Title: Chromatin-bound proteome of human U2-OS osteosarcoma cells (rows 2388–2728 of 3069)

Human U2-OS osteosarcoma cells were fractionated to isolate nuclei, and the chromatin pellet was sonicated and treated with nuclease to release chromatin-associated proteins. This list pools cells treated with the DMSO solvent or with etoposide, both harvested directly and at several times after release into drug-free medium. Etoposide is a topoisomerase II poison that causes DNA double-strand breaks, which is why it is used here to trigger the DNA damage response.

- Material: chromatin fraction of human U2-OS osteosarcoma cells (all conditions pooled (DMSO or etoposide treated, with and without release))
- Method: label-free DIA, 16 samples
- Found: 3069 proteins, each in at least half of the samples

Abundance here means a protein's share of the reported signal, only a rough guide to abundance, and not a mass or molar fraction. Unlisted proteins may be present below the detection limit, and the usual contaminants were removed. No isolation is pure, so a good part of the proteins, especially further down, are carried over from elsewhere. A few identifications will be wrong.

- TPST2 Protein-tyrosine sulfotransferase 2 | 8.6 ppm, detected in 8 of 16
- INO80C INO80 complex subunit C | 8.6 ppm, detected in 14 of 16
- MRPS22 Small ribosomal subunit protein mS22 | 8.6 ppm, detected in 13 of 16
- THBS1 Thrombospondin-1 | 8.6 ppm
- PRDX6 Peroxiredoxin-6 | 8.6 ppm, detected in 13 of 16
- MRPL34 Large ribosomal subunit protein bL34m | 8.6 ppm, detected in 8 of 16
- POC5 Centrosomal protein POC5 | 8.5 ppm
- ZBTB7B Zinc finger and BTB domain-containing protein 7B | 8.5 ppm
- BOK Bcl-2-related ovarian killer protein | 8.5 ppm, detected in 15 of 16
- TUFM Elongation factor Tu, mitochondrial | 8.4 ppm, detected in 14 of 16
- GOLGB1 Golgin subfamily B member 1 | 8.4 ppm, detected in 14 of 16
- ETFA Electron transfer flavoprotein subunit alpha, mitochondrial | 8.4 ppm, detected in 14 of 16
- GPR107 Protein GPR107 | 8.4 ppm, detected in 11 of 16
- ARF3/ARF1 ADP-ribosylation factor 3 | 8.4 ppm, detected in 13 of 16
- WBP2 WW domain-binding protein 2 | 8.4 ppm, detected in 14 of 16
- MSLN Mesothelin | 8.4 ppm, detected in 15 of 16
- RAB11B Ras-related protein Rab-11B | 8.4 ppm, detected in 8 of 16
- COL5A1 Collagen alpha-1(V) chain | 8.4 ppm, detected in 12 of 16
- RALB Ras-related protein Ral-B | 8.4 ppm, detected in 8 of 16
- BRCA1 Breast cancer type 1 susceptibility protein | 8.3 ppm, detected in 14 of 16
- AEN Apoptosis-enhancing nuclease | 8.3 ppm, detected in 15 of 16
- BTRC F-box/WD repeat-containing protein 1A | 8.3 ppm
- LENG1 Leukocyte receptor cluster member 1 | 8.3 ppm, detected in 14 of 16
- MRE11 Double-strand break repair protein MRE11 | 8.3 ppm
- ZBTB1 Zinc finger and BTB domain-containing protein 1 | 8.3 ppm, detected in 15 of 16
- POLR1H DNA-directed RNA polymerase I subunit RPA12 | 8.3 ppm
- SATB2 DNA-binding protein SATB2 | 8.3 ppm
- TMEM120A Transmembrane protein 120A | 8.2 ppm, detected in 8 of 16
- INTS9 Integrator complex subunit 9 | 8.2 ppm, detected in 14 of 16
- SAP30L Histone deacetylase complex subunit SAP30L | 8.2 ppm, detected in 11 of 16
- SYNPO2L Synaptopodin 2-like protein | 8.2 ppm, detected in 14 of 16
- SQSTM1 Sequestosome-1 | 8.2 ppm
- HOXC11 Homeobox protein Hox-C11 | 8.2 ppm
- TUBB3 Tubulin beta-3 chain | 8.2 ppm
- ADCK2 Uncharacterized aarF domain-containing protein kinase 2 | 8.2 ppm, detected in 12 of 16
- MRPL53 Large ribosomal subunit protein mL53 | 8.1 ppm, detected in 9 of 16
- SSH1 Protein phosphatase Slingshot homolog 1 | 8.1 ppm, detected in 13 of 16
- ZNF48 Zinc finger protein 48 | 8.1 ppm, detected in 14 of 16
- QSER1 Glutamine and serine-rich protein 1 | 8.1 ppm, detected in 13 of 16
- PPP2R5C Serine/threonine-protein phosphatase 2A 56 kDa regulatory subunit gamma isoform | 8.1 ppm
- DNAJC2 DnaJ homolog subfamily C member 2 | 8.1 ppm, detected in 12 of 16
- CEP43 Centrosomal protein 43 | 8 ppm, detected in 15 of 16
- SLC35E1 Solute carrier family 35 member E1 | 8 ppm, detected in 12 of 16
- CDK11B Cyclin-dependent kinase 11B | 8 ppm, detected in 14 of 16
- NCKAP1 Nck-associated protein 1 | 8 ppm
- CALU Calumenin | 7.9 ppm
- DNAJC13 DnaJ homolog subfamily C member 13 | 7.9 ppm
- PRRC2C Protein PRRC2C | 7.9 ppm, detected in 8 of 16
- ATP6V1H V-type proton ATPase subunit H | 7.9 ppm, detected in 13 of 16
- WDR6 tRNA (34-2'-O)-methyltransferase regulator WDR6 | 7.9 ppm, detected in 13 of 16
- PALS1 Protein PALS1 | 7.9 ppm
- AFAP1L1 Actin filament-associated protein 1-like 1 | 7.9 ppm, detected in 15 of 16
- BHLHE40 Class E basic helix-loop-helix protein 40 | 7.9 ppm, detected in 12 of 16
- BRWD1 Bromodomain and WD repeat-containing protein 1 | 7.8 ppm, detected in 11 of 16
- SCML2 Sex comb on midleg-like protein 2 | 7.8 ppm
- NFAT5 Nuclear factor of activated T-cells 5 | 7.8 ppm, detected in 12 of 16
- CCNK Cyclin-K | 7.8 ppm, detected in 14 of 16
- DNAJB12 DnaJ homolog subfamily B member 12 | 7.8 ppm, detected in 8 of 16
- GLI3 Transcriptional activator GLI3 | 7.8 ppm, detected in 15 of 16
- ZNF318 Zinc finger protein 318 | 7.8 ppm
- IL18 Interleukin-18 | 7.8 ppm, detected in 9 of 16
- ATRX Transcriptional regulator ATRX | 7.7 ppm, detected in 14 of 16
- CEP170 Centrosomal protein of 170 kDa | 7.7 ppm, detected in 12 of 16
- METTL17 Ribosome assembly protein METTL17, mitochondrial | 7.7 ppm, detected in 14 of 16
- TIMM29 Mitochondrial import inner membrane translocase subunit Tim29 | 7.7 ppm, detected in 8 of 16
- PLS1 Plastin-1 | 7.6 ppm, detected in 15 of 16
- ARL8B ADP-ribosylation factor-like protein 8B | 7.6 ppm, detected in 12 of 16
- RAB6A Ras-related protein Rab-6A | 7.6 ppm, detected in 8 of 16
- BCLAF3 BCLAF1 and THRAP3 family member 3 | 7.6 ppm, detected in 9 of 16
- PLD2 Phospholipase D2 | 7.6 ppm, detected in 13 of 16
- AKAP9 A-kinase anchor protein 9 | 7.6 ppm
- PKM Pyruvate kinase PKM | 7.6 ppm, detected in 10 of 16
- IRF2 Interferon regulatory factor 2 | 7.5 ppm
- CASP8AP2 CASP8-associated protein 2 | 7.5 ppm, detected in 12 of 16
- USP6NL USP6 N-terminal-like protein | 7.5 ppm, detected in 12 of 16
- ZBTB14 Zinc finger and BTB domain-containing protein 14 | 7.5 ppm, detected in 13 of 16
- KLC2 Kinesin light chain 2 | 7.5 ppm
- IKZF2 Zinc finger protein Helios | 7.5 ppm, detected in 8 of 16
- GCC2/RGPD5 GRIP and coiled-coil domain-containing protein 2 | 7.5 ppm
- DBP D site-binding protein | 7.4 ppm, detected in 15 of 16
- VANGL2 Vang-like protein 2 | 7.4 ppm
- AMFR E3 ubiquitin-protein ligase AMFR | 7.4 ppm, detected in 14 of 16
- TRMT112 Multifunctional methyltransferase subunit TRM112-like protein | 7.4 ppm, detected in 12 of 16
- MICAL2 [F-actin]-monooxygenase MICAL2 | 7.4 ppm, detected in 12 of 16
- ITPR1 Inositol 1,4,5-trisphosphate-gated calcium channel ITPR1 | 7.4 ppm
- TWF1 Twinfilin-1 | 7.4 ppm
- FRA10AC1 Protein FRA10AC1 | 7.4 ppm, detected in 15 of 16
- CWC27 Spliceosome-associated protein CWC27 homolog | 7.4 ppm, detected in 15 of 16
- SCOC Short coiled-coil protein | 7.4 ppm, detected in 15 of 16
- ABHD12 Lysophosphatidylserine lipase ABHD12 | 7.4 ppm, detected in 13 of 16
- GADD45GIP1 Large ribosomal subunit protein mL64 | 7.3 ppm, detected in 8 of 16
- SCARF2 Scavenger receptor class F member 2 | 7.3 ppm, detected in 11 of 16
- SUFU Suppressor of fused homolog | 7.3 ppm
- KLF12 Krueppel-like factor 12 | 7.3 ppm, detected in 14 of 16
- GALNT16 Polypeptide N-acetylgalactosaminyltransferase 16 | 7.3 ppm, detected in 11 of 16
- KIF18A Kinesin-like protein KIF18A | 7.3 ppm
- SPTBN2 Spectrin beta chain, non-erythrocytic 2 | 7.3 ppm
- HSD17B10 3-hydroxyacyl-CoA dehydrogenase type-2 | 7.3 ppm, detected in 11 of 16
- PXDN Peroxidasin homolog | 7.3 ppm
- ALG14 UDP-N-acetylglucosamine transferase subunit ALG14 | 7.3 ppm, detected in 11 of 16
- ANKRD30B Ankyrin repeat domain-containing protein 30B | 7.3 ppm, detected in 9 of 16
- CHMP3 Charged multivesicular body protein 3 | 7.3 ppm, detected in 14 of 16
- GEMIN5 Gem-associated protein 5 | 7.3 ppm, detected in 10 of 16
- ZFP36L1 mRNA decay activator protein ZFP36L1 | 7.3 ppm, detected in 9 of 16
- ABCG2 Broad substrate specificity ATP-binding cassette transporter ABCG2 | 7.2 ppm
- CDCA7 Cell division cycle-associated protein 7 | 7.2 ppm, detected in 8 of 16
- LARP4 La-related protein 4 | 7.2 ppm, detected in 13 of 16
- ASH1L Histone-lysine N-methyltransferase ASH1L | 7.2 ppm
- MBD4 Methyl-CpG-binding domain protein 4 | 7.2 ppm, detected in 15 of 16
- PDCD7 Programmed cell death protein 7 | 7.2 ppm, detected in 11 of 16
- TLN1 Talin-1 | 7.2 ppm, detected in 15 of 16
- ARVCF Splicing regulator ARVCF | 7.2 ppm, detected in 12 of 16
- ZFP64 Zinc finger protein 64 | 7.2 ppm, detected in 11 of 16
- REST RE1-silencing transcription factor | 7.2 ppm
- ARB2A Cotranscriptional regulator ARB2A | 7.1 ppm, detected in 15 of 16
- ENO1 Alpha-enolase | 7.1 ppm, detected in 11 of 16
- CDK1 Cyclin-dependent kinase 1 | 7.1 ppm, detected in 10 of 16
- INTS6 Integrator complex subunit 6 | 7.1 ppm
- EEPD1 Endonuclease/exonuclease/phosphatase family domain-containing protein 1 | 7.1 ppm, detected in 15 of 16
- TTC21A Tetratricopeptide repeat protein 21A | 7 ppm, detected in 11 of 16
- LONP1 Lon protease homolog, mitochondrial | 7 ppm, detected in 11 of 16
- ERAL1 GTPase Era, mitochondrial | 7 ppm, detected in 9 of 16
- PRKACA cAMP-dependent protein kinase catalytic subunit alpha | 7 ppm, detected in 13 of 16
- MDH2 Malate dehydrogenase, mitochondrial | 7 ppm, detected in 13 of 16
- LDHB L-lactate dehydrogenase B chain | 6.9 ppm, detected in 8 of 16
- ATP6V0A4 V-type proton ATPase 116 kDa subunit a 4 | 6.9 ppm, detected in 10 of 16
- CCDC77 Coiled-coil domain-containing protein 77 | 6.9 ppm, detected in 14 of 16
- EIF5B Eukaryotic translation initiation factor 5B | 6.9 ppm, detected in 12 of 16
- HSPA4 Heat shock 70 kDa protein 4 | 6.9 ppm, detected in 12 of 16
- RAVER1 Ribonucleoprotein PTB-binding 1 | 6.9 ppm
- CCT5 T-complex protein 1 subunit epsilon | 6.9 ppm
- GNG7 Guanine nucleotide-binding protein G(I)/G(S)/G(O) subunit gamma-7 | 6.9 ppm, detected in 14 of 16
- EPC1 Enhancer of polycomb homolog 1 | 6.8 ppm
- ANAPC5 Anaphase-promoting complex subunit 5 | 6.8 ppm, detected in 15 of 16
- MAP7D3 MAP7 domain-containing protein 3 | 6.8 ppm, detected in 11 of 16
- LCOR Ligand-dependent corepressor | 6.8 ppm, detected in 14 of 16
- ANAPC1 Anaphase-promoting complex subunit 1 | 6.8 ppm, detected in 15 of 16
- WDR25 WD repeat-containing protein 25 | 6.7 ppm, detected in 15 of 16
- NKX2-5 Homeobox protein Nkx-2.5 | 6.7 ppm, detected in 8 of 16
- TMBIM6 Bax inhibitor 1 | 6.7 ppm, detected in 8 of 16
- SPTB Spectrin beta chain, erythrocytic | 6.7 ppm, detected in 14 of 16
- PSMC3 26S proteasome regulatory subunit 6A | 6.7 ppm, detected in 10 of 16
- PIGQ Phosphatidylinositol N-acetylglucosaminyltransferase subunit Q | 6.7 ppm, detected in 9 of 16
- CPA4 Carboxypeptidase A4 | 6.6 ppm, detected in 11 of 16
- BNIP3L BCL2/adenovirus E1B 19 kDa protein-interacting protein 3-like | 6.6 ppm, detected in 14 of 16
- MDK Midkine | 6.6 ppm, detected in 14 of 16
- UPF2 Regulator of nonsense transcripts 2 | 6.6 ppm, detected in 15 of 16
- SFXN4 Sideroflexin-4 | 6.6 ppm, detected in 10 of 16
- RCC2 Protein RCC2 | 6.5 ppm
- SET Protein SET | 6.5 ppm, detected in 15 of 16
- MACO1 Macoilin | 6.5 ppm, detected in 8 of 16
- SCO2 Protein SCO2 homolog, mitochondrial | 6.5 ppm, detected in 11 of 16
- CEP78 Centrosomal protein of 78 kDa | 6.5 ppm, detected in 14 of 16
- CCT6A T-complex protein 1 subunit zeta | 6.5 ppm, detected in 8 of 16
- WBP4 WW domain-binding protein 4 | 6.5 ppm, detected in 11 of 16
- MAGEA11 Melanoma-associated antigen 11 | 6.5 ppm
- MAP4K4 Mitogen-activated protein kinase kinase kinase kinase 4 | 6.5 ppm, detected in 14 of 16
- WDR17 WD repeat-containing protein 17 | 6.5 ppm, detected in 10 of 16
- ZBED4 Zinc finger BED domain-containing protein 4 | 6.5 ppm, detected in 15 of 16
- B3GAT3 Galactosylgalactosylxylosylprotein 3-beta-glucuronosyltransferase 3 | 6.4 ppm, detected in 10 of 16
- TAF1B TATA box-binding protein-associated factor RNA polymerase I subunit B | 6.4 ppm
- CEP350 Centrosome-associated protein 350 | 6.4 ppm, detected in 13 of 16
- FAM50A Protein FAM50A | 6.4 ppm, detected in 15 of 16
- PCNX1 Pecanex-like protein 1 | 6.4 ppm, detected in 10 of 16
- SELENOH Selenoprotein H | 6.4 ppm, detected in 15 of 16
- ATP9A Probable phospholipid-transporting ATPase IIA | 6.4 ppm, detected in 9 of 16
- MAD2L1 Mitotic spindle assembly checkpoint protein MAD2A | 6.4 ppm, detected in 9 of 16
- BABAM1 BRISC and BRCA1-A complex member 1 | 6.4 ppm, detected in 10 of 16
- ATF3 Cyclic AMP-dependent transcription factor ATF-3 | 6.4 ppm, detected in 11 of 16
- SLC25A33 Solute carrier family 25 member 33 | 6.3 ppm, detected in 9 of 16
- SPICE1 Spindle and centriole-associated protein 1 | 6.3 ppm, detected in 15 of 16
- RAB32 Ras-related protein Rab-32 | 6.3 ppm, detected in 8 of 16
- TONSL Tonsoku-like protein | 6.3 ppm, detected in 14 of 16
- EEA1 Early endosome antigen 1 | 6.3 ppm, detected in 14 of 16
- SLC25A51 Mitochondrial nicotinamide adenine dinucleotide transporter SLC25A51 | 6.2 ppm, detected in 10 of 16
- STK4/STK3 Serine/threonine-protein kinase 4 | 6.2 ppm, detected in 8 of 16
- ANAPC4 Anaphase-promoting complex subunit 4 | 6.2 ppm, detected in 15 of 16
- TRIM56 E3 ubiquitin-protein ligase TRIM56 | 6.2 ppm, detected in 15 of 16
- ZNF219 Zinc finger protein 219 | 6.1 ppm, detected in 12 of 16
- MIB1 E3 ubiquitin-protein ligase MIB1 | 6.1 ppm, detected in 13 of 16
- YBX2 Y-box-binding protein 2 | 6.1 ppm, detected in 12 of 16
- TINAGL1 Tubulointerstitial nephritis antigen-like | 6.1 ppm, detected in 12 of 16
- CHMP1B Charged multivesicular body protein 1b | 6.1 ppm, detected in 13 of 16
- ZNF444 Zinc finger protein 444 | 6.1 ppm, detected in 13 of 16
- ZCCHC3 Zinc finger CCHC domain-containing protein 3 | 6.1 ppm
- CINP Cyclin-dependent kinase 2-interacting protein | 6.1 ppm, detected in 14 of 16
- TXN Thioredoxin | 6.1 ppm, detected in 10 of 16
- OFD1 Centriole and centriolar satellite protein OFD1 | 6.1 ppm, detected in 9 of 16
- ZNF35 Zinc finger protein 35 | 6.1 ppm, detected in 10 of 16
- NCAPG2 Condensin-2 complex subunit G2 | 6.1 ppm
- BRMS1L Breast cancer metastasis-suppressor 1-like protein | 6 ppm, detected in 14 of 16
- SLF1 SMC5-SMC6 complex localization factor protein 1 | 6 ppm, detected in 15 of 16
- RAB2A Ras-related protein Rab-2A | 6 ppm, detected in 8 of 16
- ZNF189 Zinc finger protein 189 | 6 ppm
- MRPL28 Large ribosomal subunit protein bL28m | 6 ppm, detected in 13 of 16
- USP10 Ubiquitin carboxyl-terminal hydrolase 10 | 6 ppm, detected in 14 of 16
- MRPS15 Small ribosomal subunit protein uS15m | 6 ppm, detected in 12 of 16
- CLPX ATP-dependent clpX-like chaperone, mitochondrial | 5.9 ppm, detected in 12 of 16
- AGPS Alkyldihydroxyacetonephosphate synthase, peroxisomal | 5.9 ppm, detected in 10 of 16
- EXT1 Exostosin-1 | 5.9 ppm, detected in 12 of 16
- PCNX3 Pecanex-like protein 3 | 5.9 ppm
- BEND7 BEN domain-containing protein 7 | 5.9 ppm, detected in 13 of 16
- PRKCI Protein kinase C iota type | 5.9 ppm, detected in 9 of 16
- MRS2 Magnesium transporter MRS2 homolog, mitochondrial | 5.8 ppm, detected in 12 of 16
- IGLON5 IgLON family member 5 | 5.8 ppm, detected in 9 of 16
- HOXB9 Homeobox protein Hox-B9 | 5.8 ppm, detected in 15 of 16
- NHS Actin remodeling regulator NHS | 5.8 ppm, detected in 12 of 16
- FARP1 FERM, ARHGEF and pleckstrin domain-containing protein 1 | 5.7 ppm, detected in 11 of 16
- RRAGC Ras-related GTP-binding protein C | 5.7 ppm, detected in 13 of 16
- USP3 Ubiquitin carboxyl-terminal hydrolase 3 | 5.7 ppm, detected in 13 of 16
- PTCD3 Small ribosomal subunit protein mS39 | 5.7 ppm, detected in 8 of 16
- SRPRB Signal recognition particle receptor subunit beta | 5.7 ppm, detected in 9 of 16
- CALHM5 Calcium homeostasis modulator protein 5 | 5.7 ppm, detected in 14 of 16
- CTSD Cathepsin D | 5.7 ppm, detected in 12 of 16
- GXYLT2 Glucoside xylosyltransferase 2 | 5.7 ppm
- EPB41L4B Band 4.1-like protein 4B | 5.7 ppm, detected in 15 of 16
- HIP1 Huntingtin-interacting protein 1 | 5.7 ppm, detected in 9 of 16
- RNF6 E3 ubiquitin-protein ligase RNF6 | 5.7 ppm, detected in 14 of 16
- AGRN Agrin | 5.7 ppm, detected in 13 of 16
- PHF20 PHD finger protein 20 | 5.6 ppm, detected in 13 of 16
- WRAP53 Telomerase Cajal body protein 1 | 5.6 ppm, detected in 13 of 16
- PTRH1 Peptidyl-tRNA hydrolase | 5.6 ppm, detected in 15 of 16
- EPC2 Enhancer of polycomb homolog 2 | 5.6 ppm, detected in 15 of 16
- CDIPT CDP-diacylglycerol--inositol 3-phosphatidyltransferase | 5.6 ppm, detected in 11 of 16
- EXTL3 Exostosin-like 3 | 5.5 ppm, detected in 9 of 16
- SAR1A Small COPII coat GTPase SAR1A | 5.5 ppm, detected in 11 of 16
- CADM3 Cell adhesion molecule 3 | 5.5 ppm, detected in 12 of 16
- TAF12 Transcription initiation factor TFIID subunit 12 | 5.5 ppm, detected in 8 of 16
- AIF1L Allograft inflammatory factor 1-like | 5.5 ppm
- LIN28B Protein lin-28 homolog B | 5.5 ppm, detected in 15 of 16
- HSDL1 Inactive hydroxysteroid dehydrogenase-like protein 1 | 5.5 ppm, detected in 9 of 16
- DNAJB2 DnaJ homolog subfamily B member 2 | 5.5 ppm, detected in 8 of 16
- CHSY1 Chondroitin sulfate synthase 1 | 5.5 ppm, detected in 8 of 16
- TIMMDC1 Complex I assembly factor TIMMDC1, mitochondrial | 5.4 ppm, detected in 8 of 16
- AFAP1 Actin filament-associated protein 1 | 5.4 ppm, detected in 14 of 16
- TMEM70 Transmembrane protein 70, mitochondrial | 5.4 ppm, detected in 8 of 16
- FASTKD3 FAST kinase domain-containing protein 3, mitochondrial | 5.4 ppm, detected in 8 of 16
- TFPT TCF3 fusion partner | 5.4 ppm, detected in 13 of 16
- FAM169A Soluble lamin-associated protein of 75 kDa | 5.4 ppm, detected in 8 of 16
- HERC2 E3 ubiquitin-protein ligase HERC2 | 5.4 ppm, detected in 11 of 16
- ZNF518A Zinc finger protein 518A | 5.4 ppm, detected in 10 of 16
- ZNF711 Zinc finger protein 711 | 5.4 ppm, detected in 10 of 16
- SGF29 SAGA-associated factor 29 | 5.4 ppm
- OGDH 2-oxoglutarate dehydrogenase complex component E1 | 5.4 ppm, detected in 11 of 16
- CLIC1 Chloride intracellular channel protein 1 | 5.4 ppm, detected in 10 of 16
- CDPF1 Cysteine-rich DPF motif domain-containing protein 1 | 5.4 ppm, detected in 9 of 16
- TAF8 Transcription initiation factor TFIID subunit 8 | 5.4 ppm, detected in 14 of 16
- SLC12A4 Solute carrier family 12 member 4 | 5.4 ppm, detected in 9 of 16
- CEP135 Centrosomal protein of 135 kDa | 5.3 ppm, detected in 9 of 16
- GPANK1 G patch domain and ankyrin repeat-containing protein 1 | 5.3 ppm, detected in 12 of 16
- TCF7L2 Transcription factor 7-like 2 | 5.3 ppm, detected in 13 of 16
- GTF2H4 General transcription factor IIH subunit 4 | 5.3 ppm, detected in 14 of 16
- MSH6 DNA mismatch repair protein Msh6 | 5.3 ppm, detected in 9 of 16
- ZKSCAN1 Zinc finger protein with KRAB and SCAN domains 1 | 5.3 ppm, detected in 15 of 16
- CISD1 CDGSH iron-sulfur domain-containing protein 1 | 5.3 ppm, detected in 9 of 16
- PLD1 Phospholipase D1 | 5.2 ppm, detected in 11 of 16
- ESRRA Steroid hormone receptor ERR1 | 5.2 ppm
- CCSAP Centriole, cilia and spindle-associated protein | 5.2 ppm, detected in 10 of 16
- CLPTM1L Lipid scramblase CLPTM1L | 5.2 ppm, detected in 8 of 16
- TMEM138 Transmembrane protein 138 | 5.2 ppm, detected in 13 of 16
- HELZ2 3'-5' exoribonuclease HELZ2 | 5.2 ppm
- CKAP5 Cytoskeleton-associated protein 5 | 5.2 ppm, detected in 14 of 16
- TRMT1L tRNA (guanine(27)-N(2))-dimethyltransferase | 5.2 ppm, detected in 14 of 16
- AFF4 AF4/FMR2 family member 4 | 5.2 ppm, detected in 11 of 16
- SLC35F6 Solute carrier family 35 member F6 | 5.2 ppm, detected in 10 of 16
- TUBG1 Tubulin gamma-1 chain | 5.2 ppm
- NDN Necdin | 5.2 ppm, detected in 13 of 16
- ZC3H7B Zinc finger CCCH domain-containing protein 7B | 5.2 ppm, detected in 11 of 16
- STX8 Syntaxin-8 | 5.1 ppm, detected in 8 of 16
- DCAF7 DDB1- and CUL4-associated factor 7 | 5.1 ppm, detected in 9 of 16
- SMCHD1 Structural maintenance of chromosomes flexible hinge domain-containing protein 1 | 5.1 ppm, detected in 14 of 16
- RAB10 Ras-related protein Rab-10 | 5.1 ppm, detected in 11 of 16
- AKIP1 A-kinase-interacting protein 1 | 5.1 ppm, detected in 15 of 16
- CEP89 Centrosomal protein of 89 kDa | 5.1 ppm, detected in 12 of 16
- TDRD3 Tudor domain-containing protein 3 | 5.1 ppm, detected in 15 of 16
- ZNF174 Zinc finger protein 174 | 5.1 ppm, detected in 9 of 16
- NIPSNAP1 Protein NipSnap homolog 1 | 5 ppm, detected in 8 of 16
- EIF3A Eukaryotic translation initiation factor 3 subunit A | 5 ppm, detected in 14 of 16
- PHF19 PHD finger protein 19 | 5 ppm, detected in 14 of 16
- KDM4D Lysine-specific demethylase 4D | 5 ppm, detected in 8 of 16
- HCCS Holocytochrome c-type synthase | 5 ppm, detected in 15 of 16
- AURKC Aurora kinase C | 5 ppm, detected in 12 of 16
- CETN3 Centrin-3 | 5 ppm, detected in 11 of 16
- SETX Probable helicase senataxin | 5 ppm, detected in 11 of 16
- CTNNAL1 Alpha-catulin | 5 ppm, detected in 9 of 16
- ING3 Inhibitor of growth protein 3 | 5 ppm, detected in 13 of 16
- SINHCAF SIN3-HDAC complex-associated factor | 5 ppm, detected in 13 of 16
- ZNF496 Zinc finger protein 496 | 5 ppm, detected in 8 of 16
- TAF1 Transcription initiation factor TFIID subunit 1 | 5 ppm
- OAT Ornithine aminotransferase, mitochondrial | 4.9 ppm, detected in 13 of 16
- GLS Glutaminase kidney isoform, mitochondrial | 4.9 ppm, detected in 10 of 16
- PRR12 Proline-rich protein 12 | 4.9 ppm, detected in 13 of 16
- MFN1 Mitofusin-1 | 4.9 ppm, detected in 12 of 16
- DNAJB11 DnaJ homolog subfamily B member 11 | 4.9 ppm, detected in 8 of 16
- PRDX5 Peroxiredoxin-5, mitochondrial | 4.9 ppm, detected in 14 of 16
- PWWP3A PWWP domain-containing DNA repair factor 3A | 4.9 ppm, detected in 14 of 16
- TPM2/TPM1 Tropomyosin beta chain | 4.9 ppm, detected in 10 of 16
- RFX5 DNA-binding protein RFX5 | 4.9 ppm
- ALKBH5 RNA demethylase ALKBH5 | 4.9 ppm, detected in 11 of 16
- TMEM30A Cell cycle control protein 50A | 4.9 ppm, detected in 15 of 16
- TAF1A TATA box-binding protein-associated factor RNA polymerase I subunit A | 4.9 ppm, detected in 14 of 16
- MBTD1 MBT domain-containing protein 1 | 4.9 ppm, detected in 14 of 16
- MTERF1 Transcription termination factor 1, mitochondrial | 4.9 ppm, detected in 11 of 16
- ZNF202 Zinc finger protein 202 | 4.9 ppm
- NSUN2 RNA cytosine C(5)-methyltransferase NSUN2 | 4.8 ppm, detected in 15 of 16
- ZFC3H1 Zinc finger C3H1 domain-containing protein | 4.8 ppm
- CTPS1 CTP synthase 1 | 4.8 ppm, detected in 10 of 16
- CEP152 Centrosomal protein of 152 kDa | 4.8 ppm, detected in 14 of 16
- PDHX Pyruvate dehydrogenase protein X component, mitochondrial | 4.8 ppm, detected in 8 of 16
- ZBTB17 Zinc finger and BTB domain-containing protein 17 | 4.8 ppm, detected in 13 of 16
- GBA1 Lysosomal acid glucosylceramidase | 4.8 ppm, detected in 8 of 16
- STX7 Syntaxin-7 | 4.8 ppm, detected in 8 of 16
- TSPYL1 Testis-specific Y-encoded-like protein 1 | 4.8 ppm, detected in 9 of 16
- MTARC2 Mitochondrial amidoxime reducing component 2 | 4.8 ppm, detected in 13 of 16
- ACCSL Probable inactive 1-aminocyclopropane-1-carboxylate synthase-like protein 2 | 4.8 ppm, detected in 10 of 16
- LETMD1 LETM1 domain-containing protein 1 | 4.8 ppm, detected in 10 of 16
- CCDC124 Coiled-coil domain-containing protein 124 | 4.8 ppm, detected in 10 of 16
- STK35 Serine/threonine-protein kinase 35 | 4.8 ppm, detected in 15 of 16
- DOLK Dolichol kinase | 4.8 ppm, detected in 8 of 16
- SSH2 Protein phosphatase Slingshot homolog 2 | 4.8 ppm, detected in 14 of 16
- CCDC51 Mitochondrial potassium channel | 4.7 ppm, detected in 9 of 16
- FAM20B Glycosaminoglycan xylosylkinase | 4.7 ppm, detected in 9 of 16
- OBSL1 Obscurin-like protein 1 | 4.7 ppm, detected in 15 of 16
- ATF6 Cyclic AMP-dependent transcription factor ATF-6 alpha | 4.7 ppm, detected in 9 of 16
- GTF2H2/GTF2H2C General transcription factor IIH subunit 2 | 4.7 ppm, detected in 14 of 16
- C8orf33 UPF0488 protein C8orf33 | 4.7 ppm, detected in 10 of 16
- YARS2 Tyrosine--tRNA ligase, mitochondrial | 4.6 ppm, detected in 8 of 16
- DEDD Death effector domain-containing protein | 4.6 ppm, detected in 15 of 16
- NCOR2 Nuclear receptor corepressor 2 | 4.6 ppm, detected in 15 of 16
- CLASRP CLK4-associating serine/arginine rich protein | 4.6 ppm, detected in 13 of 16
- APOBEC3F DNA dC->dU-editing enzyme APOBEC-3F | 4.6 ppm, detected in 14 of 16
- FARP2 FERM, ARHGEF and pleckstrin domain-containing protein 2 | 4.6 ppm, detected in 14 of 16
- BAIAP2 BAR/IMD domain-containing adapter protein 2 | 4.6 ppm, detected in 11 of 16
- METTL16 RNA N(6)-adenosine-methyltransferase METTL16 | 4.6 ppm, detected in 12 of 16
- S100A9 Protein S100-A9 | 4.6 ppm, detected in 10 of 16
- FRMD6 FERM domain-containing protein 6 | 4.6 ppm, detected in 11 of 16
- HMGB1 High mobility group protein B1 | 4.6 ppm, detected in 10 of 16
- TMEM167A Protein kish-A | 4.5 ppm, detected in 12 of 16
- PFN1 Profilin-1 | 4.5 ppm, detected in 13 of 16
- COQ8B Atypical kinase COQ8B, mitochondrial | 4.5 ppm, detected in 15 of 16
- PRRC2A Protein PRRC2A | 4.5 ppm, detected in 10 of 16